# Felis catus PC, pyruvate carboxylase [A0ABI8ASF2]

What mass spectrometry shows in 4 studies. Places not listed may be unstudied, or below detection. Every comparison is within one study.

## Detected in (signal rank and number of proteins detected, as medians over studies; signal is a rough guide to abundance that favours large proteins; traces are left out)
renal cortex | rank 30 of 2600 (1 study)
renal medulla | rank 36 of 2400 (1 study)
brain | rank 94 of 1300 (1 study)
adipose tissue | rank 170 of 350 (1 study)
oocytes | rank 1200 of 3200 (1 study)
skeletal muscle | rank 1400 of 2100 (1 study)